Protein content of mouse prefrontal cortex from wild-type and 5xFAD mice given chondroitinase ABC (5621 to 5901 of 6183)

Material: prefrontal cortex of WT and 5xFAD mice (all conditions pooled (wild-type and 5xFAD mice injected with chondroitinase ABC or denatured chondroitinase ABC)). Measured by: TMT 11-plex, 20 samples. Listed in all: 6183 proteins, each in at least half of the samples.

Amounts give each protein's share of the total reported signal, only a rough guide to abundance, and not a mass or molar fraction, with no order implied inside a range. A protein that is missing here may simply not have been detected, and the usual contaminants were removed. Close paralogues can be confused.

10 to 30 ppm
gene	protein id	protein name
Abcc9	E9PUE8	ATP-binding cassette sub-family C member 9
Acat3	Q80X81	Acetyl-Coenzyme A acetyltransferase 3
Actbl2	Q8BFZ3	Beta-actin-like protein 2
Actr6	A0A0R4J009	Actin-related protein 6
Adgrl1	H7BX15	Adhesion G protein-coupled receptor L1
Akr1b7	P21300	Aldo-keto reductase family 1 member B7
Ankhd1	E9Q1M6	Ankyrin repeat and KH domain-containing 1
Ap4e1	Q80V94	AP-4 complex subunit epsilon-1
Arfrp1	Q8BXL7	ADP-ribosylation factor-related protein 1
Arhgap17	E9QAJ9	Rho GTPase-activating protein 17
Arhgap22	Q8BL80	Rho GTPase-activating protein 22
Arhgef10l	F6S3V7	Rho guanine nucleotide exchange factor 10-like protein
Armc7	Q3UJZ3	Armadillo repeat-containing protein 7
Atf7	Q3TZR9	Cyclic AMP-dependent transcription factor ATF-7
Atl2	Q8BYP9	GB1/RHD3-type G domain-containing protein
Atp11b	Q3U2B7	Phospholipid-transporting ATPase
Atp11c	E9QKK8	Phospholipid-transporting ATPase
Atrc2	Q8R2J2	Cationic amino acid transporter 2A
Azi2	D3Z7S3	5-azacytidine-induced protein 2
Bicd2	Q3TBD4	Uncharacterized protein
Bmp2k	Q91Z96	BMP-2-inducible protein kinase
Btbd1	Q5M8N6	BTB (POZ) domain containing 1
Camk2n2	Q78WH7	Calcium/calmodulin-dependent protein kinase II inhibitor 2
Cblb	Q3TTA7	E3 ubiquitin-protein ligase CBL-B
Ccdc9	Q8VC31	Coiled-coil domain-containing protein 9
Cd55	Q61475	Complement decay-accelerating factor, GPI-anchored
Cdc34	Q8CFI2	Ubiquitin-conjugating enzyme E2 R1
Cdh18	E9Q941	Cadherin 18
Clic5	Q9CYD1	Chloride intracellular channel protein
Coq10a	A0A1W2P8D4	Coenzyme Q10A
Cry2	Q9R194	Cryptochrome-2
Csl	Q9DAM4	Citrate synthase
Csnk1a1	Q3U844	Protein kinase domain-containing protein
Ctdp1	Q7TSG2	RNA polymerase II subunit A C-terminal domain phosphatase
Cth	Q8VCN5	Cystathionine gamma-lyase
Ctnnbip1	Q9JJN6	Beta-catenin-interacting protein 1
Cuedc1	Q8R3V6	CUE domain-containing protein 1
Cyp4x1	A2A9Y7	Cytochrome P450 4X1
Dad1	P61804	Dolichyl-diphosphooligosaccharide--protein glycosyltransferase subunit DAD1
Ddx25	Q9QY15	ATP-dependent RNA helicase DDX25
Dennd4c	E9Q449	DENN domain-containing protein 4C
Deptor	B2ZRS5	DEP domain-containing mTOR-interacting protein
Dtd2	Q8BHA3	D-aminoacyl-tRNA deacylase 2
Ebna1bp2	Q9D903	Probable rRNA-processing protein EBP2
Ecd	Q9CS74	Protein ecdysoneless homolog
Eef1akmt2	Q9D853	EEF1A lysine methyltransferase 2
Eepd1	Q3TGW2	Endonuclease/exonuclease/phosphatase family domain-containing protein 1
Eif1	P48024	Eukaryotic translation initiation factor 1
Elmod2	Q8BGF6	ELMO domain-containing protein 2
Entpd5	Q3TQC7	Ectonucleoside triphosphate diphosphohydrolase 5
Epb41l4b	A2ALK6	Band 4.1-like protein 4B
Fbxl17	Q9QZN1	F-box/LRR-repeat protein 17
Fbxl4	Q8BH70	F-box/LRR-repeat protein 4
Fcgr3	A0A0B4J1M6	Low affinity immunoglobulin gamma Fc region receptor III
Fem1al	Q8C0T1	Protein fem-1 homolog A-like
Fgfr3	F6TK14	Fibroblast growth factor receptor
Foxk2	Q3UCQ1	Forkhead box protein K2
Fuom	F6SJM7	Fucose mutarotase
Fyttd1	Q91Z49	UAP56-interacting factor
Gabarap	A0A1S6GWH0	Uncharacterized protein
gag	Q61213	Protease
Gm20441	G3UYJ7	Predicted gene 20441
Gm21992	F7BGR7	Predicted gene 21992
Grb14	A2ASX2	Growth factor receptor bound protein 14
Gtf2e2	Q9D902	General transcription factor IIE subunit 2
Gtf3c4	E9Q2B0	General transcription factor 3C polypeptide 4
Hacl1	Q9QXE0	2-hydroxyacyl-CoA lyase 1
Hapln3	Q80WM5	Hyaluronan and proteoglycan link protein 3
Hbb-b2	Q54AH9	Beta-2-globin
Heg1	E9Q7X6	Protein HEG homolog 1
Hgh1	Q8C3I8	Protein HGH1 homolog
Hltf	Q6PCN7	Helicase-like transcription factor
Hspa1b	P17879	Heat shock 70 kDa protein 1B
Icam1	Q3TB21	Ig-like domain-containing protein
Ifih1	D2CGM5	RNA helicase
Ift172	Q6VH22	Intraflagellar transport protein 172 homolog
Ift27	A0A2R8VHI2	Intraflagellar transport protein 27 homolog
Igfbp7	A0A5E1	Insulin-like growth factor binding protein 7
Iigp1	J7NNX8	Interferon-gamma-inducible GTPase Ifgga1 protein
Jam2	Q9JI59	Junctional adhesion molecule B
K7TRI7	K7TRI7	IgA heavy chain variable region
Kics2	Q6P1I3	KICSTOR subunit 2
Kif13b	E9Q4K7	Kinesin family member 13B
Lancl3	Q8CD19	LanC-like protein 3
Ldlr	Q8VCT0	Low density lipoprotein receptor
Lipt2	Q9D009	Octanoyl-[acyl-carrier-protein]:protein N-octanoyltransferase LIPT2, mitochondrial
Lrfn3	Q8BLY3	Leucine-rich repeat and fibronectin type-III domain-containing protein 3
Man2b2	O54782	Epididymis-specific alpha-mannosidase
Map3k12	Q60700	Mitogen-activated protein kinase kinase kinase 12
Mapk8ip2	Q6PIT2	Mitogen-activated protein kinase 8 interacting protein 2
Max	P28574	Protein max
Mbnl1	A0A0A6YWB0	Muscleblind-like protein 1
Mcam	Q8R2Y2	Cell surface glycoprotein MUC18
Med4	Q9CQA5	Mediator of RNA polymerase II transcription subunit 4
Mkrn2	Q9ERV1	E3 ubiquitin-protein ligase makorin-2
Mon1a	A0A0R4J0D5	Vacuolar fusion protein MON1 homolog
Mon1b	Q8BMQ8	Vacuolar fusion protein MON1 homolog B
Mospd1	Q3UT40	Motile sperm domain-containing protein 1
Moxd1	Q9CXI3	DBH-like monooxygenase protein 1
Mrpl20	V9GXI7	39S ribosomal protein L20, mitochondrial
Msh6	Q8C2N9	DNA mismatch repair protein
Myo1f	Q811E7	Myosin IF
Nacc1	Q7TSZ8	Nucleus accumbens-associated protein 1
Ncf4	P97369	Neutrophil cytosol factor 4
Ncor1	E9Q2B2	Nuclear receptor corepressor 1
Nek1	B2RXQ4	Nek1 protein
Nelfb	A0A5H1ZRL3	Negative elongation factor B
Nmnat3	Q99JR6	Nicotinamide/nicotinic acid mononucleotide adenylyltransferase 3
Npdc1	A2AJ23	Neural proliferation differentiation and control protein 1
Npy	P57774	Pro-neuropeptide Y
Nras	P08556	GTPase NRas
Nrip3	Q9JJR9	Nuclear receptor-interacting protein 3
Nsg1	Q8C5M2	Uncharacterized protein
Nudt4	Q4FJR0	Nudt4 protein
Osbpl7	A2A716	Oxysterol-binding protein
Pars2	Q8CFI5	Probable proline--tRNA ligase, mitochondrial
Pcdhga6	Q91XY2	Protocadherin gamma A6
Pdcd2	A0A0R4J0N5	Programmed cell death protein 2
Pelo	Q80X73	Protein pelota homolog
Pelp1	Q9D4T3	Proline-, glutamic acid- and leucine-rich protein 1
Pin4	Q9CWW6	Peptidyl-prolyl cis-trans isomerase NIMA-interacting 4
Pml	A0A068EW80	Promyelocytic leukemia
Pnoc	Q64387	Prepronociceptin
Polr2j	Q6PI63	DNA-directed RNA polymerase II subunit RPB11
Ppil3	Q9D6L8	Peptidyl-prolyl cis-trans isomerase-like 3
Psmd10	Q9Z2X2	26S proteasome non-ATPase regulatory subunit 10
Ptprr	Q5U1U5	Protein-tyrosine-phosphatase
Pus7	Q91VU7	Pseudouridylate synthase 7 homolog
Q3TBP4	Q3TBP4	N-acetyltransferase domain-containing protein
Q3TQI7	Q3TQI7	Splicing factor C9orf78 homolog
Q8C7M6	Q8C7M6	Protein FAN
Q9CWU4	Q9CWU4	UPF0690 protein C1orf52 homolog
Rab33b	Q3TCY0	Uncharacterized protein
Rab3il1	D3YZ86	Guanine nucleotide exchange factor for Rab-3A
Rabac1	A0A0U1RPM3	PRA1 family protein
Rabl3	Q9D4V7	Rab-like protein 3
Rac2	Q05144	Ras-related C3 botulinum toxin substrate 2
Rai14	Q9EP71	Ankycorbin
Ralgps2	Q9ERD6	Ras-specific guanine nucleotide-releasing factor RalGPS2
Rapgef3	E9Q2E5	Rap guanine nucleotide exchange factor 3
Rbm10	Q99KG3	RNA-binding protein 10
Rbm27	Q5SFM8	RNA-binding protein 27
Rcan2	Q543P2	Calcipressin-2
Rela	Q04207	Transcription factor p65
Rgs19	B7ZCT1	Regulator of G-protein-signaling 19
Rhoq	Q8R527	Rho-related GTP-binding protein RhoQ
Rwdd2a	Q9D9S3	RWD domain-containing protein 2A
Rxrb	Q3TWJ1	Retinoic acid receptor RXR-beta
Samd8	Q497L5	Sterile alpha motif domain containing 8
Scaf1	Q5U4C3	Splicing factor, arginine/serine-rich 19
Sco1	Q5SUC9	Protein SCO1 homolog, mitochondrial
Scrib	Q6P9N3	Scrib protein
Sdf2l1	Q9ESP1	Stromal cell-derived factor 2-like protein 1
Sdhaf3	Q0VF92	Succinate dehydrogenase assembly factor 3
Secisbp2l	A2AQE2	SECIS binding protein 2-like
Selenos	Q9BCZ4	Selenoprotein S
Serpina1d	Q00897	Alpha-1-antitrypsin 1-4
Serpinb1b	Q8VHP7	Leukocyte elastase inhibitor B
Sgpp1	Q3UDY2	acidPPc domain-containing protein
Sharpin	Q91WA6	Sharpin
Slc20a1	Q61609	Sodium-dependent phosphate transporter 1
Slc22a17	A0A2I3BQG7	Solute carrier family 22 member 17
Slc30a10	A0A571BG90	Zinc transporter 10
Slc8a3	E9PX50	Sodium/calcium exchanger 3
Smug1	Q6P5C5	Single-strand selective monofunctional uracil DNA glycosylase
Sobp	Q0P5V2	Sine oculis-binding protein homolog
Spata2	Q8K004	Spermatogenesis-associated protein 2
Sra1	Q80VJ2	Steroid receptor RNA activator 1
Sstr2	P30875	Somatostatin receptor type 2
Stk16	Q05DP1	Serine/threonine-protein kinase 16
Stk38	A0A3B2WD34	Serine/threonine-protein kinase 38
Ston2	Q8BZ60	Stonin-2
Tbc1d4	E0CX53	TBC1 domain family member 4
Tcaf1	Q8BNE1	TRPM8 channel-associated factor 1
Tfe3	A2AEW0	Transcription factor E3
Tfip11	Q3TTV6	Tuftelin-interacting protein 11
Timm23	Q9WTQ8	Mitochondrial import inner membrane translocase subunit Tim23
Tle2	Q3UN01	Transducin-like enhancer protein 2
Tor1aip2	Q8BYU6	Torsin-1A-interacting protein 2
Trmt6	Q8CE96	tRNA (adenine(58)-N(1))-methyltransferase non-catalytic subunit TRM6
Txndc15	Q6P6J9	Thioredoxin domain-containing protein 15
Unc13b	A0A140LHX5	Protein unc-13 homolog B
Uqcc3	Q8K2T4	Ubiquinol-cytochrome-c reductase complex assembly factor 3
Usp13	Q5BKP2	Ubiquitin carboxyl-terminal hydrolase 13
Vezf1	Q5SXC4	Vascular endothelial zinc finger 1
Virma	A2AIV2	Protein virilizer homolog
Wbp4	Q61048	WW domain-binding protein 4
Wdr35	Q8BND3	WD repeat-containing protein 35
Wdr6	Q99ME2	tRNA (34-2'-O)-methyltransferase regulator WDR6
Wipi1	Q8R3E3	WD repeat domain phosphoinositide-interacting protein 1
X5J4F7	X5J4F7	IgM heavy chain VDJ region
Zc3h13	E9Q784	Zinc finger CCCH domain-containing protein 13
Zfyve28	Q6ZPK7	Lateral signaling target protein 2 homolog

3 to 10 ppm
gene	accession	name
A0A0M4KPD8	A0A0M4KPD8	B2 12-1 anti-human butyrylcholinesterase (BChE) light chain variable region
Abcb6	Q9DC29	ATP-binding cassette sub-family B member 6
Actr8	Q8R2S9	Actin-related protein 8
Ahdc1	Q6PAL7	Transcription factor Gibbin
Arhgef4	Q7TNR9	Rho guanine nucleotide exchange factor 4
Armcx4	E9PWM3	Armadillo repeat-containing, X-linked 4
Cacna1d	A0A571BEQ4	Voltage-dependent L-type calcium channel subunit alpha
Casp6	Q9D089	Uncharacterized protein
Cfap300	Q8CC70	Cilia- and flagella-associated protein 300
Cgnl1	B2RY19	Cgnl1 protein
Crhbp	Q60571	Corticotropin-releasing factor-binding protein
Csmd3	E9PWJ0	CUB and sushi domain-containing protein 3
Csnk1g2	Q8BVP5	Casein kinase I isoform gamma-2
Csnk1g3	Q8C4X2	Casein kinase I isoform gamma-3
Cstpp1	Q8BHR8	Centriolar satellite-associated tubulin polyglutamylase complex regulator 1
Cyct	P00015	Cytochrome c, testis-specific
Dbr1	Q923B1	Lariat debranching enzyme
Ddc	Q5SUV8	Uncharacterized protein
Dnm2	P39054	Dynamin-2
Dock11	A2AF67	Dedicator of cytokinesis protein 11
Engase	F7CXI4	Cytosolic endo-beta-N-acetylglucosaminidase
Enpp4	Q8BTJ4	Bis(5'-adenosyl)-triphosphatase enpp4
Epb41l5	Q8BGS1	Band 4.1-like protein 5
Fam135b	Q9DAI6	Protein FAM135B
Ggact	H3BKQ5	Gamma-glutamylaminecyclotransferase
Ghdc	Q3UXS5	Uncharacterized protein
Gmeb2	A2AS07	Glucocorticoid modulatory element-binding protein 2
Gprc5b	Q923Z0	G-protein coupled receptor family C group 5 member B
Grwd1	Q8BIF7	CAF1C_H4-bd domain-containing protein
Heatr5a	Q5PRF0	HEAT repeat-containing protein 5A
Hpf1	Q8CFE2	Histone PARylation factor 1
Inka2	Q80VY2	PAK4-inhibitor INKA2
Inmt	P40936	Indolethylamine N-methyltransferase
Ints4	Q8CIM8	Integrator complex subunit 4
Kcnab3	Q8C7S9	Aldo_ket_red domain-containing protein
Klc4	Q9DBS5	Kinesin light chain 4
L3hypdh	Q9CXA2	Trans-L-3-hydroxyproline dehydratase
Magt1	A2ADH1	Dolichyl-diphosphooligosaccharide--protein glycosyltransferase subunit MAGT1
Mical2	Q8BML1	[F-actin]-monooxygenase MICAL2
mKIAA0290	Q6A091	MKIAA0290 protein
Morc2a	Q69ZX6	ATPase MORC2A
Mrps10	Q80ZK0	Small ribosomal subunit protein uS10m
N4bp3	Q8C7U1	NEDD4-binding protein 3
Nabp2	E9Q1I2	SOSS complex subunit B1
Nap1l5	Q9CTE1	Uncharacterized protein
Ncor2	Q9WU42	Nuclear receptor corepressor 2
Osbpl11	Q8CI95	Oxysterol-binding protein-related protein 11
Otud7b	B2RUR8	OTU domain-containing protein 7B
Parvb	Q9ES46	Beta-parvin
Patj	A0A571BEG7	InaD-like protein
Patl1	Q3TC46	Protein PAT1 homolog 1
Paxbp1	P58501	PAX3- and PAX7-binding protein 1
Pcdha7	Q66JL9	Pcdha7 protein
Pcdhga3	Q91XY5	Protocadherin gamma A3
Pde8a	O88502	High affinity cAMP-specific and IBMX-insensitive 3',5'-cyclic phosphodiesterase 8A
Pex3	Q8C6F0	Peroxisomal assembly protein PEX3
Phf3	B2RQG2	PHD finger protein 3
Phyhd1	A0A0R4J137	Phytanoyl-CoA dioxygenase domain-containing protein 1
Plxna3	P70208	Plexin-A3
Pnpla7	A2AJ88	Patatin-like phospholipase domain-containing protein 7
Polr1c	D3Z3D6	DNA-directed RNA polymerases I and III subunit RPAC1
Rab34	B1AQD4	Ras-related protein Rab-34
Rad21	Q3UTE4	Uncharacterized protein
Radil	Q69Z89	Ras-associating and dilute domain-containing protein
Rasip1	B9EK92	Ras interacting protein 1
Rsrc2	S4R2L4	Arginine/serine-rich coiled-coil protein 2
Scd2	A0A494BAV5	Stearoyl-CoA desaturase 2
Sdhaf2	A0A494B9B9	Succinate dehydrogenase assembly factor 2, mitochondrial
Skp2	A0A087WQ11	S-phase kinase-associated protein 2
Slc25a26	Q5U680	Mitochondrial S-adenosylmethionine carrier protein
Snapin	Q9Z266	SNARE-associated protein Snapin
Snrpf	P62307	Small nuclear ribonucleoprotein F
Stard9	A2AKH9	Kinesin-like protein
Stat2	Q8CD97	Signal transducer and activator of transcription
Terf2ip	Q91VL8	Telomeric repeat-binding factor 2-interacting protein 1
Th	D3Z0B1	Tyrosine 3-monooxygenase
Tmem240	B2RWJ3	Transmembrane protein 240
Tnks	Q6PFX9	Poly [ADP-ribose] polymerase tankyrase-1
Tns2	Q8CGB6	Tensin-2
Txnrd3	Q99MD6	Thioredoxin reductase 3
Ube2b	P63147	Ubiquitin-conjugating enzyme E2 B
Ube2e2	Q91W82	Ubiquitin-conjugating enzyme E2 E2
Uck2	Q99PM9	Uridine-cytidine kinase 2
Unc79	J3QNP0	Protein unc-79 homolog
Unkl	Q5FWH2	Putative E3 ubiquitin-protein ligase UNKL
Vav3	Q9R0C8	Guanine nucleotide exchange factor VAV3
Vmp1	Q99KU0	Vacuole membrane protein 1
Zfpl1	E0CZD9	Zinc finger protein-like 1